**Protein content of whole-cell lysate from human HEK293T cells expressing tagged SEC61B [1-265 of 5583]**

HEK293T cells were engineered to express a cleavable, epitope-tagged form of SEC61B, a translocon subunit that favours ER sheets. This is the starting lysate, made by Dounce homogenization, from which crude microsomes and then tag-immunoisolated ER vesicles were prepared.

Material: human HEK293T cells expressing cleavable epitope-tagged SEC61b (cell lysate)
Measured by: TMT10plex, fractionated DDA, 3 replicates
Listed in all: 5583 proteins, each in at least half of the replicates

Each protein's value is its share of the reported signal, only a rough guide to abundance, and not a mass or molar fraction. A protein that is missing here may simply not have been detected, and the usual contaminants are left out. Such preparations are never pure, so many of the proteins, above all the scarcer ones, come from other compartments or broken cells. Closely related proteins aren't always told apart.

1. H4C1, Histone H4 — 1.6%, known location: nucleus and chromosome
2. H2BC12, Histone H2B type 1-K — 1.4%, known location: nucleus and chromosome
3. HSPD1, 60 kDa heat shock protein, mitochondrial — 1.3%, known location: mitochondrion
4. H3C1, Histone H3.1 — 0.8%, known location: nucleus and chromosome
5. H3-3A, Histone H3.3 — 0.73%, known location: nucleus and chromosome
6. HSPA8, Heat shock cognate 71 kDa protein — 0.71%, known location: cytoplasm and melanosome
7. NCL, Nucleolin — 0.68%, known location: nucleus and nucleolus
8. EEF1A1P5, Putative elongation factor 1-alpha-like 3 — 0.63%, known location: cytoplasm
9. HSP90AB1, Heat shock protein HSP 90-beta — 0.59%, known location: cytoplasm and melanosome
10. ENO1, Alpha-enolase — 0.54%, known location: cytoplasm and cell membrane
11. HSP90AA1, Heat shock protein HSP 90-alpha — 0.53%, known location: nucleus and cytoplasm
12. NPM1, Nucleophosmin — 0.52%, known location: nucleus and nucleolus
13. H3-7, Histone H3-7 — 0.5%, known location: nucleus and chromosome
14. ALDOA, Fructose-bisphosphate aldolase A — 0.43%, known location: cytoplasm and myofibril
15. HSPA1A, Heat shock 70 kDa protein 1A — 0.42%, known location: cytoplasm and nucleus
16. TUBB, Tubulin beta chain — 0.39%, known location: cytoplasm and cytoskeleton
17. EEF2, Elongation factor 2 — 0.39%, known location: cytoplasm and nucleus
18. H2AC11, Histone H2A type 1 — 0.39%, known location: nucleus and chromosome
19. H2AX, Histone H2AX — 0.39%, known location: nucleus and chromosome
20. H2AC4, Histone H2A type 1-B/E — 0.38%, known location: nucleus and chromosome
21. TUBB4B, Tubulin beta-4B chain — 0.37%, known location: cytoplasm and cytoskeleton
22. H2AC21, Histone H2A type 2-B — 0.36%, known location: nucleus and chromosome
23. VIM, Vimentin — 0.36%, known location: cytoplasm and cytoskeleton
24. TUBB2B, Tubulin beta-2B chain — 0.35%, known location: cytoplasm and cytoskeleton
25. HSPA2, Heat shock-related 70 kDa protein 2 — 0.35%, known location: cytoplasm and cytoskeleton
26. TUBB2A, Tubulin beta-2A chain — 0.35%, known location: cytoplasm and cytoskeleton
27. TPI1, Triosephosphate isomerase — 0.35%, known location: cytoplasm
28. HNRNPK, Heterogeneous nuclear ribonucleoprotein K — 0.33%, known location: cytoplasm and nucleus
29. HSPA9, Stress-70 protein, mitochondrial — 0.33%, known location: mitochondrion and nucleus
30. TUBA1C, Tubulin alpha-1C chain — 0.32%, known location: cytoplasm and cytoskeleton
31. TUBA1B, Tubulin alpha-1B chain — 0.32%, known location: cytoplasm and cytoskeleton
32. HSPA5, Endoplasmic reticulum chaperone BiP — 0.31%, known location: endoplasmic reticulum and melanosome
33. HSPA1L, Heat shock 70 kDa protein 1-like — 0.3%
34. MDH2, Malate dehydrogenase, mitochondrial — 0.29%, known location: mitochondrion
35. TUBA4A, Tubulin alpha-4A chain — 0.29%, known location: cytoplasm and cytoskeleton
36. GLUD1, Glutamate dehydrogenase 1, mitochondrial — 0.29%, known location: mitochondrion and endoplasmic reticulum
37. TPR, Nucleoprotein TPR — 0.27%, known location: nucleus and nuclear pore complex
38. HSP90B1, Endoplasmin — 0.27%, known location: endoplasmic reticulum and sarcoplasmic reticulum lumen
39. YWHAE, 14-3-3 protein epsilon — 0.26%, known location: nucleus and cytoplasm
40. PRDX1, Peroxiredoxin-1 — 0.26%, known location: cytoplasm and melanosome
41. HSPA6, Heat shock 70 kDa protein 6 — 0.25%
42. HNRNPC, Heterogeneous nuclear ribonucleoproteins C1/C2 — 0.25%, known location: nucleus
43. EZR, Ezrin — 0.25%, known location: apical cell membrane and cell projection
44. HSP90AB3P, Putative heat shock protein HSP 90-beta-3 — 0.25%, known location: cytoplasm
45. CSE1L, Exportin-2 — 0.25%, known location: cytoplasm and nucleus
46. ACTBL2, Beta-actin-like protein 2 — 0.25%, known location: cytoplasm and cytoskeleton
47. MYH9, Myosin-9 — 0.24%, known location: cytoplasm and cytoskeleton
48. H1-4, Histone H1.4 — 0.23%, known location: nucleus and chromosome
49. H1-2, Histone H1.2 — 0.23%, known location: nucleus and chromosome
50. ATP5F1A, ATP synthase F(1) complex subunit alpha, mitochondrial — 0.23%, known location: mitochondrion and cell membrane
51. PDIA3, Protein disulfide-isomerase A3 — 0.23%, known location: endoplasmic reticulum and melanosome
52. GAPDH, Glyceraldehyde-3-phosphate dehydrogenase — 0.22%, known location: cytoplasm and cytosol
53. EEF1B2, Elongation factor 1-beta — 0.21%
54. SUPT16H, FACT complex subunit SPT16 — 0.21%, known location: nucleus and chromosome
55. KTN1, Kinectin — 0.21%, known location: endoplasmic reticulum
56. HNRNPA2B1, Heterogeneous nuclear ribonucleoproteins A2/B1 — 0.2%, known location: nucleus and nucleoplasm
57. EEF1A2, Elongation factor 1-alpha 2 — 0.2%, known location: endoplasmic reticulum
58. EIF4A1, Eukaryotic initiation factor 4A-I — 0.2%, known location: cytoplasm and perinuclear region
59. EEF1D, Elongation factor 1-delta — 0.2%, known location: nucleus
60. EEF1G, Elongation factor 1-gamma — 0.19%
61. HNRNPU, Heterogeneous nuclear ribonucleoprotein U — 0.19%, known location: nucleus and chromosome
62. RPL3, Large ribosomal subunit protein uL3 — 0.19%, known location: nucleus and nucleolus
63. DDX21, Nucleolar RNA helicase 2 — 0.19%, known location: nucleus and nucleolus
64. DYNC1H1, Cytoplasmic dynein 1 heavy chain 1 — 0.19%, known location: cytoplasm and cytoskeleton
65. NONO, Non-POU domain-containing octamer-binding protein — 0.19%, known location: nucleus and nucleolus
66. CCT8, T-complex protein 1 subunit theta — 0.19%, known location: cytoplasm and cytoskeleton
67. PRKDC, DNA-dependent protein kinase catalytic subunit — 0.19%, known location: nucleus and nucleolus
68. PPIA, Peptidyl-prolyl cis-trans isomerase A — 0.18%, known location: cytoplasm and secreted
69. ATP1A1, Sodium/potassium-transporting ATPase subunit alpha-1 — 0.18%, known location: cell membrane and basolateral cell membrane
70. PKM, Pyruvate kinase PKM — 0.18%, known location: cytoplasm and nucleus
71. PRDX2, Peroxiredoxin-2 — 0.18%, known location: cytoplasm
72. LMNB1, Lamin-B1 — 0.18%, known location: nucleus
73. CCT7, T-complex protein 1 subunit eta — 0.18%, known location: cytoplasm
74. P4HB, Protein disulfide-isomerase — 0.18%, known location: endoplasmic reticulum and melanosome
75. LRPPRC, Leucine-rich PPR motif-containing protein, mitochondrial — 0.18%, known location: mitochondrion and nucleus
76. GOT2, Aspartate aminotransferase, mitochondrial — 0.18%, known location: mitochondrion and cell membrane
77. UBA1, Ubiquitin-like modifier-activating enzyme 1 — 0.18%, known location: cytoplasm and mitochondrion
78. GPI, Glucose-6-phosphate isomerase — 0.18%, known location: cytoplasm and secreted
79. HNRNPM, Heterogeneous nuclear ribonucleoprotein M — 0.17%, known location: nucleus and nucleolus
80. TUFM, Elongation factor Tu, mitochondrial — 0.17%, known location: mitochondrion
81. RPL5, Large ribosomal subunit protein uL18 — 0.17%, known location: cytoplasm and nucleus
82. IGF2BP1, Insulin-like growth factor 2 mRNA-binding protein 1 — 0.17%, known location: nucleus and cytoplasm
83. DDX5, Probable ATP-dependent RNA helicase DDX5 — 0.17%, known location: nucleus and nucleolus
84. DDB1, DNA damage-binding protein 1 — 0.17%, known location: cytoplasm and nucleus
85. FLNA, Filamin-A — 0.17%, known location: cytoplasm and cell cortex
86. SMC1A, Structural maintenance of chromosomes protein 1A — 0.17%, known location: nucleus and chromosome
87. LUC7L2, Putative RNA-binding protein Luc7-like 2 — 0.17%, known location: nucleus and nucleoplasm
88. PDIA4, Protein disulfide-isomerase A4 — 0.17%, known location: endoplasmic reticulum and melanosome
89. HNRNPA1, Heterogeneous nuclear ribonucleoprotein A1 — 0.16%, known location: nucleus and cytoplasm
90. EIF3A, Eukaryotic translation initiation factor 3 subunit A — 0.16%, known location: cytoplasm
91. PARP1, Poly [ADP-ribose] polymerase 1 — 0.16%, known location: chromosome and nucleus
92. MYH10, Myosin-10 — 0.16%, known location: cell projection and lamellipodium
93. NASP, Nuclear autoantigenic sperm protein — 0.16%, known location: cytoplasm and nucleus
94. XRCC6, X-ray repair cross-complementing protein 6 — 0.16%, known location: nucleus and chromosome
95. RPS9, Small ribosomal subunit protein uS4 — 0.15%, known location: cytoplasm and nucleus
96. RBMX, RNA-binding motif protein, X chromosome — 0.15%, known location: nucleus
97. BAZ1B, Tyrosine-protein kinase BAZ1B — 0.15%, known location: nucleus
98. H1-3, Histone H1.3 — 0.15%, known location: nucleus and chromosome
99. EIF4G1, Eukaryotic translation initiation factor 4 gamma 1 — 0.15%, known location: cytoplasm and nucleus
100. DHX9, ATP-dependent RNA helicase A — 0.14%, known location: nucleus and nucleoplasm
101. RPS3A, Small ribosomal subunit protein eS1 — 0.14%, known location: cytoplasm and nucleus
102. IARS1, Isoleucine--tRNA ligase, cytoplasmic — 0.14%, known location: cytoplasm and cytosol
103. FASN, Fatty acid synthase — 0.14%, known location: cytoplasm and melanosome
104. CLTC, Clathrin heavy chain 1 — 0.14%, known location: cytoplasmic vesicle membrane and membrane
105. MATR3, Matrin-3 — 0.14%, known location: nucleus
106. ACLY, ATP-citrate synthase — 0.14%, known location: cytoplasm and cytosol
107. TOP1, DNA topoisomerase 1 — 0.13%, known location: nucleus and nucleolus
108. TKT, Transketolase — 0.13%
109. MSN, Moesin — 0.13%, known location: cell membrane and cytoplasm
110. TLN1, Talin-1 — 0.13%, known location: cell projection and ruffle membrane
111. RPN1, Dolichyl-diphosphooligosaccharide--protein glycosyltransferase subunit 1 — 0.13%, known location: endoplasmic reticulum and melanosome
112. CANX, Calnexin — 0.13%, known location: endoplasmic reticulum and mitochondrion
113. RDX, Radixin — 0.13%, known location: cell membrane and cytoplasm
114. RPS3, Small ribosomal subunit protein uS3 — 0.13%, known location: cytoplasm and nucleus
115. LDHB, L-lactate dehydrogenase B chain — 0.13%, known location: cytoplasm and mitochondrion
116. PGK1, Phosphoglycerate kinase 1 — 0.13%, known location: cytoplasm and cytosol
117. EPRS1, Bifunctional glutamate/proline--tRNA ligase — 0.13%, known location: cytoplasm and cytosol
118. SFPQ, Splicing factor, proline- and glutamine-rich — 0.13%, known location: nucleus and cytoplasm
119. PPIB, Peptidyl-prolyl cis-trans isomerase B — 0.12%, known location: virion and endoplasmic reticulum
120. ILF3, Interleukin enhancer-binding factor 3 — 0.12%, known location: nucleus and nucleolus
121. RPLP0, Large ribosomal subunit protein uL10 — 0.12%, known location: nucleus and cytoplasm
122. SNRNP200, U5 small nuclear ribonucleoprotein 200 kDa helicase — 0.12%, known location: nucleus
123. RPL4, Large ribosomal subunit protein uL4 — 0.12%, known location: cytoplasm
124. ATP5F1B, ATP synthase F(1) complex subunit beta, mitochondrial — 0.12%, known location: mitochondrion
125. HNRNPAB, Heterogeneous nuclear ribonucleoprotein A/B — 0.12%, known location: nucleus and cytoplasm
126. RBMXL1, RNA binding motif protein, X-linked-like-1 — 0.12%, known location: nucleus
127. PRPF8, Pre-mRNA-processing-splicing factor 8 — 0.12%, known location: nucleus
128. SSRP1, FACT complex subunit SSRP1 — 0.12%, known location: nucleus and nucleolus
129. EPB41L2, Band 4.1-like protein 2 — 0.12%, known location: cytoplasm and cytoskeleton
130. SLC25A5, ADP/ATP translocase 2 — 0.12%, known location: mitochondrion and membrane
131. EIF4A2, Eukaryotic initiation factor 4A-II — 0.12%
132. PFN1, Profilin-1 — 0.12%, known location: cytoplasm and cytoskeleton
133. NAA10, N-alpha-acetyltransferase 10 — 0.12%, known location: cytoplasm and nucleus
134. H2AZ1, Histone H2A.Z — 0.12%, known location: nucleus and chromosome
135. DDX3X, ATP-dependent RNA helicase DDX3X — 0.12%, known location: cell membrane and nucleus
136. XRCC5, X-ray repair cross-complementing protein 5 — 0.11%, known location: nucleus and nucleolus
137. PHGDH, D-3-phosphoglycerate dehydrogenase — 0.11%
138. NME2, Nucleoside diphosphate kinase B — 0.11%, known location: cytoplasm and cell projection
139. CALR, Calreticulin — 0.11%, known location: endoplasmic reticulum and cytoplasm
140. RPL15, Large ribosomal subunit protein eL15 — 0.11%, known location: cytoplasm
141. PPP1CA, Serine/threonine-protein phosphatase PP1-alpha catalytic subunit — 0.11%, known location: cytoplasm and nucleus
142. SND1, Staphylococcal nuclease domain-containing protein 1 — 0.11%, known location: cytoplasm and nucleus
143. RARS1, Arginine--tRNA ligase, cytoplasmic — 0.11%, known location: cytoplasm and cytosol
144. STIP1, Stress-induced-phosphoprotein 1 — 0.11%, known location: cytoplasm and nucleus
145. TSNAX, Translin-associated protein X — 0.11%, known location: cytoplasm and perinuclear region
146. CHCHD3, MICOS complex subunit MIC19 — 0.11%, known location: mitochondrion and cytoplasm
147. TRAP1, Heat shock protein 75 kDa, mitochondrial — 0.11%, known location: mitochondrion
148. PHB2, Prohibitin-2 — 0.11%, known location: mitochondrion and cytoplasm
149. DDX17, Probable ATP-dependent RNA helicase DDX17 — 0.11%, known location: nucleus and nucleolus
150. SPTBN1, Spectrin beta chain, non-erythrocytic 1 — 0.1%, known location: cytoplasm and cytoskeleton
151. LMNB2, Lamin-B2 — 0.1%, known location: nucleus
152. RPS18, Small ribosomal subunit protein uS13 — 0.1%, known location: cytoplasm
153. PSMD2, 26S proteasome non-ATPase regulatory subunit 2 — 0.1%
154. CCT5, T-complex protein 1 subunit epsilon — 0.1%, known location: cytoplasm and cytoskeleton
155. RRBP1, Ribosome-binding protein 1 — 0.1%, known location: endoplasmic reticulum
156. ANP32B, Acidic leucine-rich nuclear phosphoprotein 32 family member B — 0.1%, known location: nucleus and cytoplasm
157. EIF4A3, Eukaryotic initiation factor 4A-III — 0.1%, known location: nucleus and cytoplasm
158. YWHAZ, 14-3-3 protein zeta/delta — 0.1%, known location: cytoplasm and melanosome
159. TOP2A, DNA topoisomerase 2-alpha — 0.1%, known location: cytoplasm and nucleus
160. MDH1, Malate dehydrogenase, cytoplasmic — 0.1%, known location: cytoplasm and cytosol
161. SPTAN1, Spectrin alpha chain, non-erythrocytic 1 — 0.1%, known location: cytoplasm and cytoskeleton
162. TRIM28, Transcription intermediary factor 1-beta — 0.1%, known location: nucleus
163. RPL23, Large ribosomal subunit protein uL14 — 0.099%, known location: cytoplasm
164. TUBB4A, Tubulin beta-4A chain — 0.099%, known location: cytoplasm and cytoskeleton
165. MTHFD1, C-1-tetrahydrofolate synthase, cytoplasmic — 0.099%, known location: cytoplasm
166. SRSF6, Serine/arginine-rich splicing factor 6 — 0.099%, known location: nucleus
167. CCT2, T-complex protein 1 subunit beta — 0.098%, known location: cytoplasm
168. PHB1, Prohibitin 1 — 0.098%, known location: mitochondrion and nucleus
169. MYBBP1A, Myb-binding protein 1A — 0.097%, known location: cytoplasm and nucleus
170. SMARCA5, SWI/SNF-related matrix-associated actin-dependent regulator of chromatin subfamily A member 5 — 0.097%, known location: nucleus and chromosome
171. PSMD1, 26S proteasome non-ATPase regulatory subunit 1 — 0.097%
172. HYOU1, Hypoxia up-regulated protein 1 — 0.097%, known location: endoplasmic reticulum
173. SF3B3, Splicing factor 3B subunit 3 — 0.097%, known location: nucleus
174. HSPA4, Heat shock 70 kDa protein 4 — 0.096%, known location: cytoplasm
175. AHCY, Adenosylhomocysteinase — 0.095%, known location: cytoplasm and melanosome
176. SNX5, Sorting nexin-5 — 0.095%, known location: endosome and early endosome
177. RPS8, Small ribosomal subunit protein eS8 — 0.095%, known location: cytoplasm and membrane
178. PLEC, Plectin — 0.095%, known location: cytoplasm and cytoskeleton
179. SF3B2, Splicing factor 3B subunit 2 — 0.095%, known location: nucleus
180. SMC3, Structural maintenance of chromosomes protein 3 — 0.095%, known location: nucleus and chromosome
181. SRSF1, Serine/arginine-rich splicing factor 1 — 0.094%, known location: cytoplasm and nucleus
182. SLC25A6, ADP/ATP translocase 3 — 0.091%, known location: mitochondrion and membrane
183. HSPE1, 10 kDa heat shock protein, mitochondrial — 0.09%, known location: mitochondrion
184. RPS16, Small ribosomal subunit protein uS9 — 0.09%, known location: cytoplasm and nucleus
185. RPS2, Small ribosomal subunit protein uS5 — 0.09%, known location: cytoplasm and nucleus
186. RPS4X, Small ribosomal subunit protein eS4, X isoform — 0.09%, known location: cytoplasm and nucleus
187. ATAD3B, ATPase family AAA domain-containing protein 3B — 0.09%, known location: mitochondrion
188. CAND1, Cullin-associated NEDD8-dissociated protein 1 — 0.09%, known location: cytoplasm and nucleus
189. RPL19, Large ribosomal subunit protein eL19 — 0.089%, known location: cytoplasm
190. PLS3, Plastin-3 — 0.089%, known location: cytoplasm
191. DARS1, Aspartate--tRNA ligase, cytoplasmic — 0.089%, known location: cytoplasm and cytosol
192. KPNB1, Importin subunit beta-1 — 0.088%, known location: cytoplasm and nucleus
193. CCT3, T-complex protein 1 subunit gamma — 0.088%, known location: cytoplasm
194. THRAP3, Thyroid hormone receptor-associated protein 3 — 0.087%, known location: nucleus and nucleoplasm
195. HNRNPA3, Heterogeneous nuclear ribonucleoprotein A3 — 0.086%, known location: nucleus
196. MCM2, DNA replication licensing factor MCM2 — 0.086%, known location: nucleus and chromosome
197. IMMT, MICOS complex subunit MIC60 — 0.086%, known location: mitochondrion
198. SF3B1, Splicing factor 3B subunit 1 — 0.085%, known location: nucleus
199. RBM28, RNA-binding protein 28 — 0.085%, known location: nucleus and nucleolus
200. PYGL, Glycogen phosphorylase, liver form — 0.085%, known location: cytoplasm and cytosol
201. HADHA, Trifunctional enzyme subunit alpha, mitochondrial — 0.084%, known location: mitochondrion
202. NOLC1, Nucleolar and coiled-body phosphoprotein 1 — 0.084%, known location: nucleus and nucleolus
203. GANAB, Neutral alpha-glucosidase AB — 0.084%, known location: endoplasmic reticulum and Golgi
204. TPM4, Tropomyosin alpha-4 chain — 0.084%, known location: cytoplasm and cytoskeleton
205. RAB1B, Ras-related protein Rab-1B — 0.083%, known location: cytoplasm and membrane
206. PSAT1, Phosphoserine aminotransferase — 0.083%
207. RAN, GTP-binding nuclear protein Ran — 0.083%, known location: nucleus and cytoplasm
208. RPS7, Small ribosomal subunit protein eS7 — 0.082%, known location: cytoplasm and cytoskeleton
209. NME1, Nucleoside diphosphate kinase A — 0.082%, known location: cytoplasm and nucleus
210. RAB1A, Ras-related protein Rab-1A — 0.082%, known location: Golgi and endoplasmic reticulum
211. TOP2B, DNA topoisomerase 2-beta — 0.081%, known location: nucleus and nucleolus
212. ANXA5, Annexin A5 — 0.081%
213. GSS, Glutathione synthetase — 0.081%
214. PABPC4, Polyadenylate-binding protein 4 — 0.081%, known location: cytoplasm
215. ANXA2, Annexin A2 — 0.081%, known location: secreted and extracellular space
216. NOP2, 28S rRNA (cytosine(4447)-C(5))-methyltransferase — 0.08%, known location: nucleus and nucleolus
217. PRKCSH, Glucosidase 2 subunit beta — 0.08%, known location: endoplasmic reticulum
218. RAB8A, Ras-related protein Rab-8A — 0.079%, known location: cell membrane and Golgi
219. CCT4, T-complex protein 1 subunit delta — 0.079%, known location: cytoplasm and melanosome
220. MCM3, DNA replication licensing factor MCM3 — 0.079%, known location: nucleus and chromosome
221. VDAC1, Non-selective voltage-gated ion channel VDAC1 — 0.079%, known location: mitochondrion and cell membrane
222. HDLBP, Vigilin — 0.079%, known location: cytoplasm and nucleus
223. ISY1, Pre-mRNA-splicing factor ISY1 homolog — 0.079%, known location: nucleus
224. HNRNPD, Heterogeneous nuclear ribonucleoprotein D0 — 0.078%, known location: nucleus and cytoplasm
225. MDN1, Midasin — 0.078%, known location: nucleus and nucleolus
226. RPS6, Small ribosomal subunit protein eS6 — 0.078%, known location: cytoplasm and nucleus
227. TCP1, T-complex protein 1 subunit alpha — 0.078%, known location: cytoplasm and cytosol
228. ATAD3A, ATPase family AAA domain-containing protein 3A — 0.078%, known location: mitochondrion
229. MKI67, Proliferation marker protein Ki-67 — 0.077%, known location: chromosome and nucleus
230. RPL7, Large ribosomal subunit protein uL30 — 0.077%, known location: cytoplasm
231. IPO5, Importin-5 — 0.076%, known location: cytoplasm and nucleus
232. MCM4, DNA replication licensing factor MCM4 — 0.076%, known location: nucleus and chromosome
233. SLC25A4, ADP/ATP translocase 1 — 0.076%, known location: mitochondrion and membrane
234. ALDOC, Fructose-bisphosphate aldolase C — 0.076%
235. TLN2, Talin-2 — 0.076%, known location: cytoplasm and cell junction
236. RPL26, Large ribosomal subunit protein uL24 — 0.076%, known location: cytoplasm
237. ANXA6, Annexin A6 — 0.075%, known location: cytoplasm and melanosome
238. FKBP4, Peptidyl-prolyl cis-trans isomerase FKBP4 — 0.074%, known location: cytoplasm and cytosol
239. TARS1, Threonine--tRNA ligase 1, cytoplasmic — 0.074%, known location: cytoplasm
240. XPO1, Exportin-1 — 0.074%, known location: cytoplasm and nucleus
241. TUBB3, Tubulin beta-3 chain — 0.073%, known location: cytoplasm and cytoskeleton
242. YWHAH, 14-3-3 protein eta — 0.073%
243. SON, Protein SON — 0.073%, known location: nucleus
244. STRAP, Serine-threonine kinase receptor-associated protein — 0.073%, known location: cytoplasm and nucleus
245. RCN1, Reticulocalbin-1 — 0.073%, known location: endoplasmic reticulum
246. RBBP4, Histone-binding protein RBBP4 — 0.073%, known location: nucleus and chromosome
247. HNRNPA0, Heterogeneous nuclear ribonucleoprotein A0 — 0.073%, known location: nucleus
248. SHMT2, Serine hydroxymethyltransferase, mitochondrial — 0.073%, known location: mitochondrion and cytoplasm
249. TIMM44, Mitochondrial import inner membrane translocase subunit TIM44 — 0.072%, known location: mitochondrion
250. RPL36A, Large ribosomal subunit protein eL42 — 0.072%, known location: cytoplasm
251. PES1, Pescadillo homolog — 0.072%, known location: nucleus and nucleolus
252. EIF2S3, Eukaryotic translation initiation factor 2 subunit 3 — 0.072%, known location: cytoplasm and cytosol
253. CFL1, Cofilin-1 — 0.072%, known location: nucleus and cytoplasm
254. HMGB1, High mobility group protein B1 — 0.072%, known location: nucleus and chromosome
255. YWHAG, 14-3-3 protein gamma — 0.071%, known location: cytoplasm and cytosol
256. ACTN4, Alpha-actinin-4 — 0.071%, known location: nucleus and cytoplasm
257. ATP5IF1, ATPase inhibitor, mitochondrial — 0.071%, known location: mitochondrion
258. H1-5, Histone H1.5 — 0.071%, known location: nucleus and chromosome
259. RPS14, Small ribosomal subunit protein uS11 — 0.071%, known location: cytoplasm and nucleus
260. VCP, Transitional endoplasmic reticulum ATPase — 0.071%, known location: cytoplasm and cytosol
261. CSDE1, Cold shock domain-containing protein E1 — 0.071%, known location: cytoplasm and stress granule
262. LDHA, L-lactate dehydrogenase A chain — 0.071%, known location: cytoplasm
263. QARS1, Glutamine--tRNA ligase — 0.07%, known location: cytoplasm and cytosol
264. RAB8B, Ras-related protein Rab-8B — 0.07%, known location: cell membrane and cytoplasmic vesicle
265. PCNA, Proliferating cell nuclear antigen — 0.07%, known location: nucleus

Core histones H2A, H2B, H3 and H4 rank among the most abundant proteins alongside chaperones, tubulins and glycolytic enzymes, so chromatin was well represented in this lysate.